Arylsulfatase A (arsa), Danio rerio

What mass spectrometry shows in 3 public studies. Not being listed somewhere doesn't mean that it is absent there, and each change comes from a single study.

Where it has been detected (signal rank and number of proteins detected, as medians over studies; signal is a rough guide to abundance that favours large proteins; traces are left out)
larval trunk [#180 of 6800 (1 study)]
embryo [#2500 of 7700 (1 study)]

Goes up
day 14 (stationary phase) vs day 8 (exponential phase) — zebrafish PAC2 embryonic cell line cultured cells — 2-fold (n=4)
day 28 (late stationary phase) vs day 4 (early exponential phase) — zebrafish PAC2 embryonic cell line cultured cells — 3.5-fold (n=3)
day 18 (early stationary phase) vs day 7 (mid-exponential phase) — zebrafish PAC2 embryonic cell line cultured cells — 2.4-fold (n=3)